# PCGF6 (Polycomb group RING finger protein 6), Homo sapiens

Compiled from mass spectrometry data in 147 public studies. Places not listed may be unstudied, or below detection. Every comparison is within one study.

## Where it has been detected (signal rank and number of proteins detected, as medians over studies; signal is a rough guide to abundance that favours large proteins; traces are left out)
- ovarian tumor; rank 2200 of 6400 (1 study)
- hepatocytes; rank 2300 of 4100 (1 study)
- Merkel cell carcinoma xenograft tumor (Homo sapiens with Mus musculus); rank 3800 of 11000 (1 study)
- OCI-AML3 cells; rank 2500 of 4100 (1 study)
- 1321N1 cells; rank 4100 of 11000 (1 study)
- RKO cells; rank 3700 of 7400 (1 study)
- CD4+ T cells; rank 3900 of 7700 (1 study)
- HL-60 cells; rank 3400 of 5800 (2 studies, 3300 to 3500)
- hESC-derived organoids; rank 3800 of 7200 (1 study)
- JeKo-1 cells; rank 3400 of 5500 (1 study)
- MV4-11 cells; rank 4300 of 8400 (2 studies, 3100 to 5500)
- MDA-MB-468 cells; rank 4900 of 11000 (1 study)
- SK-N-BE(2) cells; rank 4200 of 7600 (1 study)
- embryonic stem cells; rank 4300 of 8100 (4 studies, 3900 to 5300)
- NCI-H1975 cells; rank 4300 of 7900 (1 study)
- Mast97 cells; rank 4600 of 8700 (1 study)
- foreskin fibroblasts; rank 4700 of 9000 (1 study)
- SNU-423 cells; rank 4000 of 6600 (1 study)
- HEK293 cells; rank 4300 of 7600 (12 studies, middle half 4000 to 5100)
- induced pluripotent stem cells; rank 4400 of 7800 (8 studies, middle half 4400 to 4500)
- HMC3 cells; rank 4600 of 8200 (1 study)
- Kasumi-1 cells; rank 4000 of 5900 (1 study)
- trophectoderm-like cells; rank 4800 of 8600 (1 study)
- THP-1 cells; rank 4400 of 7100 (1 study)
- Hep3B2.1-7 cells; rank 4300 of 6600 (1 study)
- HepG2 cells; rank 4800 of 8200 (3 studies, 3000 to 5700)
- MCF-7 cells; rank 4800 of 8100 (4 studies, 4200 to 5200)
- MAST109 cells; rank 4900 of 8700 (1 study)
- A2780 cells; rank 4600 of 7300 (1 study)
- K562 cells; rank 4700 of 7800 (4 studies, 3300 to 5700)
- UT-7 cells; rank 4100 of 5900 (1 study)
- U-87 MG cells; rank 4600 of 7400 (1 study)
- TIG-3 cells; rank 4400 of 6700 (1 study)
- iPSC-derived cardiomyocytes; rank 5700 of 11000 (1 study)
- A375 cells; rank 4800 of 7900 (2 studies, 4200 to 5400)
- HEK293T cells; rank 4600 of 7300 (12 studies, middle half 3800 to 4900)
- Huh7 cells (Homo sapiens with SARS coronavirus); rank 4400 of 6500 (1 study)
- HCT116 cells; rank 5000 of 8500 (6 studies, 890 to 5100)
- SKOV3-IP1 cells; rank 4300 of 6300 (1 study)
- embryoid bodies; rank 4700 of 7200 (1 study)
- LNCaP cells; rank 4400 of 6300 (1 study)
- NCI-H2030 cells; rank 4900 of 7900 (1 study)
- T-REx-293 cells; rank 5200 of 8900 (1 study)
- PC-3 cells; rank 4800 of 7500 (1 study)
- cancer cell lines; rank 4800 of 7300 (1 study)
- SW480 cells; rank 5200 of 8500 (1 study)
- MIA PaCa-2 cells; rank 5200 of 8600 (1 study)
- KCNR cells; rank 5300 of 8700 (1 study)
- HAP1 cells; rank 4800 of 7200 (7 studies, 2200 to 5700)
- LPS141 cells; rank 5200 of 8200 (1 study)
- SK-MEL-147 cells; rank 5200 of 8000 (1 study)
- EBC-1 cells; rank 4900 of 7100 (1 study)
- PANC-1 cells; rank 5200 of 8200 (2 studies, 5200 to 5300)
- Jurkat cells; rank 5000 of 7500 (5 studies, 3700 to 5300)
- A431 cells; rank 5200 of 8000 (2 studies, 5000 to 5400)
- 22Rv1 cells; rank 5000 of 7300 (1 study)
- SK-MEL-2 cells; rank 5300 of 8000 (1 study)
- MEG-01 cells; rank 5100 of 7400 (1 study)
- MM.1S cells; rank 5200 of 7600 (2 studies, 4700 to 5600)
- LS180 cells; rank 6200 of 11000 (1 study)
- MDA-MB-231 cells; rank 5400 of 8100 (2 studies, 4600 to 6200)
- A549 cells; rank 5600 of 8200 (3 studies, 4500 to 6100)
- SH-SY5Y cells; rank 6100 of 9400 (4 studies, 4000 to 6500)
- KYSE-270 cells; rank 5700 of 8300 (1 study)
- HEK293 Flp-In cells; rank 5800 of 8400 (1 study)
- lymphoma cell lines; rank 6000 of 9100 (1 study)
- Huh7 cells; rank 5900 of 8700 (4 studies, 4600 to 6900)
- SNU-C5 cells (Homo sapiens with Escherichia coli); rank 6100 of 9100 (1 study)
- D283 Med cells; rank 6400 of 9600 (1 study)
- SK-MEL-28 cells; rank 6900 of 11000 (1 study)

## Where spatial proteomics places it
- nucleus; NCI-H2009 cells

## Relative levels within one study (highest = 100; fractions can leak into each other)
- upper aerodigestive tract cancer cell lines 100, bone cancer cell lines 95, endometrium cancer cell lines 77, esophagus cancer cell lines 65, down to thyroid cancer cells 36
- fractions of neural stem cells: nucleus 100, whole 18, cytosol 10

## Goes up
- EBV infection (4 days) vs uninfected — primary B cells isolated from human peripheral blood and cultured — 1.6× (n=3)
- EBV infection (7 days) vs uninfected — primary B cells isolated from human peripheral blood and cultured — 1.4× (n=3)
- EBV infection (14 days) vs uninfected — primary B cells isolated from human peripheral blood and cultured — 1.4× (n=3)
- Torin2 (24 h) vs DMSO — human HMC3 microglial cells — 1.5× (n=3)
- NCGC-6782 (1 µM, 24 h) vs DMSO — human HT-1080 cells — 3× (n=4)
- iPSC 201B7 vs parental dermal fibroblasts — human induced pluripotent stem cells 201B7 vs human dermal fibroblasts HDF1388 in culture — 4.5× (n=3)
- 100 nM CG-428 (2 h) vs DMSO — human KM-12 colorectal cancer cells — 1.6× (n=3)
- large cell neuroendocrine carcinoma vs adenocarcinoma — early-stage non-small cell lung cancer tumours — 1.3× (n=10)

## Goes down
- gemcitabine (20 nM, 24 h) vs untreated — human A375 melanoma cells — 2.2× (n=3)
- riboflavin-deficient vs 1 µM riboflavin medium, 144 h — human A375 melanoma cells — 1.5× (n=5)
- gefitinib (48 h) vs untreated, both with control siRNA — human A431 epidermoid carcinoma cells — 1.3× (n=3)
- cisplatin vs dimethylformamide vehicle — human A549 lung carcinoma cells — 1.5× (n=5)
- 20 µM E2 vs untreated — human BT474 breast cancer cells — 2.1× (n=4)
- covalent PIN1 inhibitor CL41 vs DMSO — cultured human cells — 1.6× (n=2)
- covalent PIN1 inhibitor CL71 vs DMSO — cultured human cells — 1.9× (n=2)
- 14 days of differentiation (PBS) vs undifferentiated — human neural stem cells differentiated in culture for 14 days vs human neural stem cells in culture — 1.7× (n=3)
- embryoid body differentiation vs undifferentiated stem cells — embryoid bodies differentiated from human HS980 embryonic stem cells vs human HS980 embryonic stem cells — 1.4× (n=3)
- chronic heat stress 39 °C for 4 days vs 37 °C, Hsp90α knockout — human HEK293T cells — 1.5× (n=3)
- replicative senescent vs proliferative — NP-40-insoluble fraction of human IMR90 lung fibroblasts — 2× (n=4)
- replicative senescent vs proliferative, both ATP-supplemented — NP-40-insoluble fraction of human IMR90 lung fibroblasts — 1.7× (n=4)
- Ngn2-induced neurons (18 days) vs hiPSCs — human hiPSC-derived Ngn2-induced neurons vs human hiPSCs — 5.6× (n=2)
- day 2 vs day 0 of neuronal differentiation — H9 human embryonic stem cells differentiating into induced neurons by NGN2 induction — 1.5× (n=2)
- day 4 vs day 0 of neuronal differentiation — H9 human embryonic stem cells differentiating into induced neurons by NGN2 induction — 1.9× (n=2)
- day 6 vs day 0 of neuronal differentiation — H9 human embryonic stem cells differentiating into induced neurons by NGN2 induction — 1.9× (n=2)
- day 8 vs day 0 of neuronal differentiation — H9 human embryonic stem cells differentiating into induced neurons by NGN2 induction — 2.3× (n=2); this study has 2 more such comparisons
- day 7 of neuronal induction vs undifferentiated iPSCs — human iPSC-derived cells carrying doxycycline-inducible NGN2, cultured feeder-free — 3.5× (n=3)
- day 14 of neuronal induction vs undifferentiated iPSCs — human iPSC-derived cells carrying doxycycline-inducible NGN2, cultured feeder-free — 2.4× (n=3)
- day 60 vs day 5 of maturation, wild type — human iPSC-derived cardiomyocytes — quantified only in WT day 5 (n=3)
- day 60 vs day 5 of maturation, cTnC D65A mutant — human iPSC-derived cardiomyocytes — quantified only in D65A day 5 (n=3)
- iPSC-derived endothelial cells (day 21) vs undifferentiated iPSCs — human iPSC-derived endothelial cells vs human induced pluripotent stem cells — quantified only in iPSC (n=3)
- day 17 of differentiation vs day 0 — human induced pluripotent stem cells differentiated into keratinocytes in culture — 4.5× (n=5)
- day 13 of differentiation vs day 0 iPSCs — human Ff-I01 iPSCs differentiated into hepatocyte-like cells in 2D culture — 1.5× (n=3)
- day 17 of differentiation vs day 0 iPSCs — human Ff-I01 iPSCs differentiated into hepatocyte-like cells in 2D culture — 2.1× (n=2)
- day 21 of differentiation vs day 0 iPSCs — human Ff-I01 iPSCs differentiated into hepatocyte-like cells in 2D culture — 3.2× (n=3)
- heat shock (0 h recovery) vs mock shock — NP-40-soluble proteins of human K562 cells — 1.7× (n=3)
- MALAT1 knockdown vs negative control — human LM3 hepatocellular carcinoma cells — quantified only in control (n=3)
- palbociclib (7 days) vs DMSO, in serum-containing medium — human MDA-MB-231 breast cancer cells — 2.2× (n=2)
- palbociclib (7 days) vs DMSO, serum-free medium for the last 24 h — human MDA-MB-231 breast cancer cells — 1.9× (n=3)
- radioresistant vs parental (radiosensitive) — human MDA-MB-231 triple-negative breast cancer cells — 3.7× (n=3)
- E14 (1 µM, 18 h) vs DMSO — human MM.1S multiple myeloma cells — 1.6× (n=4)
- 5 uM brequinar (24 h) vs DMSO — human PaTu-8988T pancreatic cancer cells — 1.5× (n=3)
- compound T (48 h) vs DMSO — human PC3 cells — 1.6× (n=3)
- day 18 vs day 0 of neuronal induction, 2D culture — human ReNcell neural stem cells differentiated into neurons — 1.6× (n=2)
- doxycycline-induced EWSR1-FLI1 knockdown vs untreated — human SK-ES-1 Ewing sarcoma cells with doxycycline-inducible EWSR1-FLI1 shRNA — 2.6× (n=3)
- VZV infection (48 h) vs uninfected — human SK-N-BE2 neuroblastoma cells — 1.6× (n=12)
- 2% DMSO vs N2B27 medium without DMSO — human naive pluripotent stem cells differentiated in 2D culture toward trophectoderm — 1.7×
- temozolomide for 6 days vs untreated — human U251 glioblastoma cells under continuous temozolomide treatment — 1.8× (n=5)
- H2O2 (60 min) vs untreated — chromatin fraction of human U2OS cells — 1.5× (n=4)

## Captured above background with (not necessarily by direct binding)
- FLAG-PLIN5(Δ461-463) pull-down vs FLAG-β-Gal pull-down — anti-FLAG pull-downs from human AC16 cardiomyocytes — 3.1× (n=3)
- IL-12alpha co-IP vs empty vector, both UV-irradiated — co-immunoprecipitates from transfected human cells — 3.9× (n=3)
- IL-23alpha co-IP vs empty vector, both UV-irradiated — co-immunoprecipitates from transfected human cells — 3× (n=3)
- RING1B pull-down vs IgG control, cycling cells — anti-RING1B pull-downs from human fibroblasts vs anti-IgG pull-downs from human fibroblasts — quantified only in Cycling RING1B (n=3)
- RING1B pull-down vs IgG control, quiescent cells — anti-RING1B pull-downs from human fibroblasts vs anti-IgG pull-downs from human fibroblasts — quantified only in Quiescent RING1B (n=3)
- BirA*-GR pull-down vs BirA* alone, both with dexamethasone — BioID streptavidin pull-downs of BirA*-GR from human Flp-In T-REx 293 cells vs streptavidin pull-downs of BirA* control from human Flp-In T-REx 293 cells — 1100× (n=2)
- TurboID-PARP7 pull-down vs parental cells without TurboID — streptavidin pull-downs of biotinylated proteins from human HAP1 cells — quantified only in TurboID-PARP7 (n=3)
- HDAC1-FLAG pull-down vs control pull-down — anti-FLAG pull-downs from human HAP1 cells — quantified only in HDAC1-FLAG (n=3)
- HDAC1-BirA* pull-down vs BirA*-NLS — streptavidin pull-downs from human HEK293T cells transiently expressing BirA* fusion proteins — quantified only in HDAC1 bait (n=3)
- BirA*-PHF21A pull-down vs BirA*-NLS — streptavidin pull-downs from human HEK293T cells transiently expressing BirA* fusion proteins — quantified only in PHF21A bait (n=3)
- ZNF746 miniTurbo pull-down (DMSO) vs NLS-miniTurbo control — streptavidin pull-downs of biotinylated proteins from human HEK293T cells expressing miniTurbo fusions — quantified only in ZNF746 DMSO (n=3)
- GFP-USP7 pull-down vs GFP alone — anti-GFP pull-downs from human K562 cells — quantified only in GFP-USP7 (n=3)
- wild-type consensus motif bait vs mutated consensus motif bait — DNA-bait pull-downs from extracts of human acute leukemia cells — quantified only in consensus wild-type (n=4)
- IRF9-TurboID vs TurboID-GFP, both with IFN-α2 for 20 min — streptavidin pull-downs of biotinylated proteins from human MRC-5/hTERT lung fibroblasts expressing TurboID fusions — quantified only in IRF9 20 min (n=3)
- anti-PCGF6 pull-down vs rabbit IgG, DMSO-treated cells — RIME pull-downs from human OCI-Ly7 lymphoma cells — quantified only in PCGF6 DMSO (n=4)
- TurboID-TRIM52 pull-down vs TurboID-EGFP pull-down, both untreated — streptavidin pull-downs of biotinylated proteins from human RKO cells expressing TurboID-TRIM52 vs streptavidin pull-downs of biotinylated proteins from human RKO cells expressing TurboID-EGFP — 4.4× (n=3)
- TurboID-CSN5 with biotin vs without biotin — streptavidin pull-downs from human RPMI8226 cells expressing TurboID-CSN5 — quantified only in biotin (n=3)
- SUMO2/3 pull-down vs IgG control pull-down, vehicle-treated — RIME chromatin pull-downs from human VCaP cells — quantified only in SUMO DMSO vehicle (n=3)

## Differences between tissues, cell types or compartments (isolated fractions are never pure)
- nucleus vs cytosol, resting cells — Homo sapiens CD4+ T cells — 4.8× higher (n=3)
- foreskin fibroblasts vs H9 embryonic stem cells — Homo sapiens — 1.3× lower (n=3)
- hiPS cells vs HEK293 cells, both carrying inducible KRAB-dCas9 — Homo sapiens — 3.3× lower (n=3)
- nucleus vs whole cell input — human neural stem cells — 5.1× higher (n=4)
- nucleus vs cytosol — human neural stem cells — 8.9× higher (n=4)

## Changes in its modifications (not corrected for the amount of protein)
- S115 phosphorylation (Q9BYE7): MRTX1257 (24 h) vs DMSO — human MIA PaCa-2 pancreatic cancer cells — 1.4× lower (n=4)
- S115 phosphorylation (Q9BYE7): DYRK1B-SFB overexpression (doxycycline, 36 h) vs DYRK1B control line — human RPE1 epithelial cells — 1.7× lower (n=2)
- S345 phosphorylation (Q9BYE7): 10% serum (10 min) vs untreated — human DLD-1 cells — 5.9× lower (n=4)